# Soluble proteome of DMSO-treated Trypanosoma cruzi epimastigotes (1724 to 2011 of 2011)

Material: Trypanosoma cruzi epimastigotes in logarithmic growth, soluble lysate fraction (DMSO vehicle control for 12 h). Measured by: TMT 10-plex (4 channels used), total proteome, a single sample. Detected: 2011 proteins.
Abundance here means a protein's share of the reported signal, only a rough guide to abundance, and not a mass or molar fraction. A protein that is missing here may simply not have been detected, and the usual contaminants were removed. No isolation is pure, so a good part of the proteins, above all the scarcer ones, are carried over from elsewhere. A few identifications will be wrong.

Gene	Protein	Abundance (ppm)
C4B63_2g419	UDP-galactose 4-epimerase	79
C4B63_45g213	maoC-like dehydratase	79
C4B63_16g157	Cilia- and flagella-associated protein 53	79
C4B63_49g82	conserved hypothetical protein	79
C4B63_12g385	Acyl carrier protein, mitochondrial	79
C4B63_9g257	Golgi apparatus membrane protein-like protein ECHIDNA	79
C4B63_2g373	vesicular protein trafficking mediator	79
C4B63_8g542	Uncharacterized protein	78
C4B63_48g110	ATP-dependent DEAD/H RNA helicase	77
C4B63_60g130	AB hydrolase-1 domain-containing protein	77
C4B63_20g19	Nucleoporin	77
C4B63_9g326	ubiquitin-conjugating enzyme	77
C4B63_25g253	otubain cysteine peptidase, Clan CA, family C65	77
C4B63_18g184c	intraflagellar transport (IFT) protein	77
C4B63_42g98	TRPL translocation defect protein 14	76
C4B63_31g548c	small ubiquitin protein	76
C4B63_61g127	histone H2A variant Z	75
C4B63_11g79	conserved hypothetical protein	75
C4B63_16g127	Uncharacterized protein	75
C4B63_6g501	dynein heavy chain	75
C4B63_54g10	conserved hypothetical protein	75
C4B63_221g23	SET domain containing protein	75
C4B63_4g245	Multisite-specific tRNA:(cytosine-C(5))-methyltransferase	74
C4B63_9g322	translation initiation factor IF-2	74
C4B63_79g1	R27-2 protein	74
C4B63_70g116	amino acid permease/transporter	74
C4B63_32g56	Putative fatty acyl-CoA reductase CG5065	74
C4B63_6g506	VPS37 C-terminal domain-containing protein	73
C4B63_6g516	WD repeat-containing protein 75	73
C4B63_19g77	Secretory carrier-associated membrane protein (SCAMP)	72
C4B63_9g440	Mitochondrial RNA binding protein	72
C4B63_10g301	REH2 DRSM domain-containing protein	72
C4B63_13g207	Mitogen-activated protein kinase 6	72
C4B63_17g244	zinc-finger protein 2	72
C4B63_42g246	GMP synthase	71
C4B63_134g70	Uncharacterized protein	71
C4B63_60g122	Uncharacterized protein	71
C4B63_43g863c	Protein BOLA1, chloroplastic	71
C4B63_212g24	EF-hand domain-containing protein	71
C4B63_19g274	Selenoprotein F/M domain-containing protein	71
C4B63_42g80	Succinate dehydrogenase assembly factor 2, mitochondrial	71
C4B63_30g110	Probable L-cysteine desulfhydrase, chloroplastic	70
C4B63_8g47	telomerase component(fragment)	70
C4B63_10g131	EF-hand domain-containing protein	69
C4B63_8g546	Eukaryotic translation initiation factor 4E type 6	69
C4B63_56g93	Splicing factor 3B subunit 3	69
C4B63_57g94	ATP-dependent RNA helicase	69
C4B63_14g220c	kinetoplast DNA-associated protein	69
C4B63_259g22	Ring finger domain containing protein	69
C4B63_2g452	Frag1/DRAM/Sfk1 family	69
C4B63_18g286	Uncharacterized protein	68
C4B63_43g131	peroxin 14	68
C4B63_84g78	conserved hypothetical protein	68
C4B63_18g268	SH3 domain protein-like protein	68
C4B63_19g126	Nucleoporin	67
C4B63_338g16	cell cycle sequence binding phosphoprotein (RBP33)	67
C4B63_21g282	mitogen-activated protein kinase 3	67
C4B63_69g312c	conserved hypothetical protein	67
C4B63_89g41	conserved hypothetical protein	66
C4B63_69g155	Uncharacterized protein	66
C4B63_47g81	conserved hypothetical protein	66
C4B63_14g608c	conserved hypothetical protein	65
C4B63_43g194	pentatricopeptide repeat domain containing protein	65
C4B63_20g226	Probable importin subunit beta-4	65
C4B63_80g14	conserved hypothetical protein	65
C4B63_32g51	Failed axon connections homolog	64
C4B63_4g233	PhoD-like phosphatase metallophosphatase domain-containing protein	64
C4B63_28g338c	conserved hypothetical protein	64
C4B63_39g348	COBW domain-containing protein 2	64
C4B63_2g66	helicase	64
C4B63_30g267	Peripherally associated	64
C4B63_13g324	Uncharacterized protein	64
C4B63_16g154	exosome component CSL4	63
C4B63_188g164c	histone H4	63
C4B63_93g86	conserved hypothetical protein	63
C4B63_61g65	Uncharacterized protein	62
C4B63_21g47	Eukaryotic translation initiation factor 4 gamma 5	62
C4B63_52g46	conserved hypothetical protein	62
C4B63_12g344	CorA-like Mg2+ transporter protein	62
C4B63_11g478	peroxin-2	62
C4B63_6g264	membrane-bound acid phosphatase	62
C4B63_54g172	coatomer subunit zeta	61
C4B63_2g212	Uncharacterized protein	61
C4B63_18g39	CRAL/TRIO, N-terminal domain/CRAL/TRIO domain containing protein	61
C4B63_40g130	CCDC81 HU domain-containing protein	61
C4B63_51g197	Uncharacterized protein	60
C4B63_16g300	transmembrane amino acid transporter	60
C4B63_10g506	Tetratricopeptide repeat protein 30A	60
C4B63_44g238	ATP-dependent RNA helicase	60
C4B63_10g497	protein transport protein Sec24C	59
C4B63_45g230	ER membrane protein complex subunit 8	58
C4B63_314g10	5-AMP-activated protein kinase subunit beta	58
C4B63_328g11	NAD(P)-dependent oxidoreductase	57
C4B63_92g52	Uncharacterized protein	57
C4B63_52g32	ADP/ATP translocase	56
C4B63_56g95	paraflagellar rod protein	56
C4B63_12g290	Peptide chain release factor 1, mitochondrial	56
C4B63_32g21	conserved hypothetical protein	56
C4B63_186g2	Protein kinase domain containing protein	55
C4B63_12g334	cytochrome oxidase subunit VII	55
C4B63_79g90	conserved hypothetical protein	55
C4B63_16g20	conserved hypothetical protein	55
C4B63_70g48	cystathionine beta-synthase	55
C4B63_78g42	carnitine O-palmitoyltransferase	55
C4B63_8g464	protein kinase C substrate protein, heavy chain	55
C4B63_7g1820c	acyl-CoA binding protein	55
C4B63_54g906c	conserved hypothetical protein	54
C4B63_12g294	Putative intraflagellar transport protein A1	53
C4B63_25g254	Uncharacterized protein	53
C4B63_396g13	Lateral signaling target protein 2 homolog	52
C4B63_10g455	ABC transporter	52
C4B63_32g1134c	BolA-like protein 3	52
C4B63_22g72	conserved hypothetical protein	52
C4B63_38g90	conserved hypothetical protein	52
C4B63_43g156	choline dehydrogenase	52
C4B63_35g108	apurinic/apyrimidinic endonuclease	51
C4B63_48g137	Cohesin subunit SA-1	51
C4B63_61g156	retrotransposon hot spot (RHS) protein	51
C4B63_34g307	ubiquitin-conjugating enzyme E2	51
C4B63_31g173	Dpy-30 motif containing protein	51
C4B63_19g113	Translation machinery-associated protein 22	51
C4B63_35g173	proteasome 26S non-ATPase subunit 9	51
C4B63_38g92	Tir chaperone protein (CesT) family	50
C4B63_8g58	Dynein assembly factor 1, axonemal homolog	50
C4B63_2g748	Uncharacterized protein	49
C4B63_8g513	Uncharacterized protein	49
C4B63_151g48	retrotransposon hot spot (RHS) protein	48
C4B63_14g67	small GTPase	48
C4B63_4g219	nucleolar RNA-associated proteins (Nrap)	48
C4B63_48g118	aldehyde dehydrogenase	48
C4B63_310g14	selenophosphate synthetase	48
C4B63_30g140	Uncharacterized protein	48
C4B63_14g193	PSP1 C-terminal conserved region	47
C4B63_4g463	Uncharacterized protein	47
C4B63_45g238	glutamamyl carboxypeptidase	47
C4B63_2g761	Peroxin 19	46
C4B63_10g303	transmembrane/endomembrane-like protein	46
C4B63_45g94	conserved hypothetical protein	46
C4B63_2g4104c	lactoylglutathione lyase-like protein	46
C4B63_10g458	Zinc knuckle CX2CX3GHX4C domain-containing protein	45
C4B63_32g260	B30.2/SPRY domain-containing protein	45
C4B63_8g516	Transmembrane protein	45
C4B63_46g17	conserved hypothetical protein	45
C4B63_24g309	Uncharacterized protein	45
C4B63_40g110	Uncharacterized protein	45
C4B63_2g810	aminotransferase	45
C4B63_2g729	structural maintenance of chromosome (SMC) family protein	44
C4B63_47g33	malate dehydrogenase	44
C4B63_3g1125	short chain dehydrogenase	44
C4B63_411g7	regulator of chromosome condensation 1-like protein	44
C4B63_233g5	Proteasomal ubiquitin receptor ADRM1	44
C4B63_10g449	Triple RNA binding domain protein 3	44
C4B63_9g510	actin 2	44
C4B63_2g43	short-chain dehydrogenase	43
C4B63_69g61	Kinesin-13 1	43
C4B63_28g50	ATP-dependent DEAD/H RNA helicase(fragment)	43
C4B63_43g174	Cytochrome b5 domain-containing protein 1	42
C4B63_17g120	RNA polymerase-like protein	42
C4B63_18g82	Coiled-coil domain-containing protein 25	42
C4B63_20g11	D-isomer specific 2-hydroxyacid dehydrogenase-protein	42
C4B63_7g135	Hydroxymethylglutaryl-CoA lyase, mitochondrial	42
C4B63_9g228	Mitogen-activated protein kinase kinase 1a	42
C4B63_10g126	Uncharacterized protein	41
C4B63_7g307	DNA topoisomerase IB, large subunit	41
C4B63_2g567	mRNA export factor MEX67	40
C4B63_114g29	translocon-associated protein (TRAP) alpha subunit	40
C4B63_13g322	Uncharacterized protein	40
C4B63_4g513	Target of rapamycin complex subunit LST8	40
C4B63_2g154	PRP8 protein homologue	40
C4B63_19g89	conserved hypothetical protein	40
C4B63_43g143	protein kinase	40
C4B63_61g152	retrotransposon hot spot (RHS) protein	40
C4B63_8g463	Uncharacterized protein	39
C4B63_4g128	Vacuolar protein 8	39
C4B63_97g28	WD repeat-containing protein 60	39
C4B63_14g801c	dynein light chain	38
C4B63_63g44c	cytochrome oxidase subunit IX	38
C4B63_188g52	Nicastrin	38
C4B63_31g119	trans-sialidase, Group II	38
C4B63_17g188	Phosphopantetheine adenylyltransferase	38
C4B63_11g266	C3H1-type domain-containing protein	38
C4B63_42g84	conserved hypothetical protein	37
C4B63_10g513	membrane associated protein	37
C4B63_2g522	choline kinase	36
C4B63_32g49	conserved hypothetical protein	36
C4B63_18g321	zinc-finger protein	36
C4B63_87g33	conserved hypothetical protein	36
C4B63_31g48	queuine tRNA-ribosyltransferase	36
C4B63_2g90	Nop53 (60S ribosomal biogenesis)	35
C4B63_58g49	cysteine peptidase, Clan CA, family C2	35
C4B63_43g168	Uncharacterized protein	35
C4B63_26g267	ERV/ALR sulfhydryl oxidase domain-containing protein	35
C4B63_22g322	phosphate-repressible phosphate permease	34
C4B63_35g373	Uncharacterized protein	34
C4B63_38g151	tetratricopeptide repeat protein (TPR)	34
C4B63_31g169	von Willebrand factor A domain-containing protein 8	34
C4B63_51g86	conserved hypothetical protein	34
C4B63_76g15	Eukaryotic translation initiation factor 2D	34
C4B63_12g214	zinc-finger ccch and cchc domain-containing protein	33
C4B63_1g128c	Heat shock protein 67Bb	33
C4B63_17g95	vacuolar sorting protein	32
C4B63_28g96	sugar transporter(fragment)	31
C4B63_57g89	cullin-like protein	31
C4B63_84g34	Tetratricopeptide repeat protein 4	31
C4B63_268g9	selenoprotein	31
C4B63_11g81	ribosomal protein L24/L26-like protein	31
C4B63_163g28	WD repeat-containing protein 54 beta-propeller domain-containing protein	31
C4B63_76g64	DUF1663 domain-containing protein	31
C4B63_76g38	ubiquitin-conjugating enzyme E2	30
C4B63_30g283	Monooxygenase	30
C4B63_11g18	translation elongation factor EF-2	30
C4B63_16g91	Bis(5-adenosyl)-triphosphatase	29
C4B63_9g493	Signaling mucin HKR1	29
C4B63_9g331	transcription elongation factor s-II	28
C4B63_19g259	UBA domain-containing protein	28
C4B63_42g61	amastin	28
C4B63_10g294	Uncharacterized protein	28
C4B63_272g24	retrotransposon hot spot (RHS) protein	27
C4B63_2g548	receptor-type adenylate cyclase	27
C4B63_27g1015c	conserved hypothetical protein	27
C4B63_17g252	DNA polymerase alpha subunit B	27
C4B63_16g134	succinate dehydrogenase iron-sulfur subunit	26
C4B63_95g25	glycosyl transferase-like protein	26
C4B63_40g35	conserved hypothetical protein	26
C4B63_22g87	transcription elongation factor 1 homolog	26
C4B63_23g219	Nuclear condensin complex subunit 3 C-terminal domain-containing protein	26
C4B63_54g18	serine palmitoyltransferase	25
C4B63_22g262c	DNA-directed RNA polymerase 2, RPB12 subunit	25
C4B63_30g130	mRNA processing protein	25
C4B63_76g30	prefoldin	25
C4B63_81g55	conserved hypothetical protein	25
C4B63_4g98	conserved hypothetical protein	25
C4B63_28g68	actin 3	24
C4B63_18g205	RNA recognition motif (a.k.a. RRM, RBD, or RNP domain)	24
C4B63_23g224	Uncharacterized protein	24
C4B63_52g92	retrotransposon hot spot (RHS) protein	24
C4B63_20g45	conserved hypothetical protein	24
C4B63_4g229	Uncharacterized protein	23
C4B63_81g34	heat shock protein DNAJ(fragment)	23
C4B63_23g105	C-8 sterol isomerase	23
C4B63_4g466	metallo- peptidase, Clan MG, Family M24	23
C4B63_9g323	Uncharacterized protein	22
C4B63_32g270	short chain dehydrogenase/reductase	22
C4B63_89g42	translation initiation factor EIF-2b alpha subunit	22
C4B63_48g28	protein prenyltransferase	22
C4B63_8g192	Uncharacterized protein	22
C4B63_42g96	ubiquitin hydrolase	21
C4B63_25g249	Protein SDA1 homolog	21
C4B63_16g23	oxidoreductase-like protein	21
C4B63_34g302	PSI domain-containing protein	21
C4B63_2g455	Cytoplasmic dynein 2 heavy chain (DYNC2H1)	20
C4B63_2g33	conserved hypothetical protein	20
C4B63_45g235	ubiquitin-protein ligase-like	20
C4B63_102g53	DUF4042 domain-containing protein	20
C4B63_7g254	Nucleoside diphosphate kinase 3	20
C4B63_19g82	RNA polymerase I second largest subunit	19
C4B63_42g99	E3 ubiquitin-protein ligase HEL2	19
C4B63_48g14	conserved hypothetical protein	19
C4B63_26g126	retrotransposon hot spot (RHS) protein	19
C4B63_47g31	adenylate kinase	18
C4B63_45g202	surface protease GP63	16
C4B63_26g300	RAB GDP dissociation inhibitor alpha	16
C4B63_18g252	Uncharacterized protein	16
C4B63_45g236	ubiquitin-protein ligase	15
C4B63_45g228	Paraflagellar rod component	15
C4B63_14g71	conserved hypothetical protein	14
C4B63_9g387	Uncharacterized protein	14
C4B63_2g505	Leucine-rich repeat-containing protein 74B	14
C4B63_83g69	WD repeat-containing protein DWA2	14
C4B63_42g170	Uncharacterized protein	13
C4B63_61g23	tRNA-dihydrouridine synthase 3	13
C4B63_44g110	Uncharacterized protein	12
C4B63_44g209	C-5 sterol desaturase	11
C4B63_40g44	RNA polymerase-associated protein CDC73	11
C4B63_11g474	Parkin coregulated gene protein homolog (PACRGA)	11
C4B63_63g14	RNA editing complex protein MP63	11
C4B63_17g82	ubiquitin-conjugating enzyme E2	11
C4B63_70g99	conserved hypothetical protein	11
C4B63_4g527	mitochondrial carrier protein	10
C4B63_28g209	Transport protein particle (TRAPP) component	10
C4B63_69g19	exopolyphosphatase	9.4
C4B63_12g245	tatD related deoxyribonuclease	8.2
C4B63_168g14	Uncharacterized protein	7.5
C4B63_205g22	Abnormal spindle-like microcephaly-associated protein homolog	7.4
C4B63_56g44	conserved hypothetical protein	5.7
C4B63_17g103	kinetoplast polyadenylation/uridylation factor 2	5.6
C4B63_85g58	zinc-finger containing protein	3.3
C4B63_41g79	conserved hypothetical protein	0.76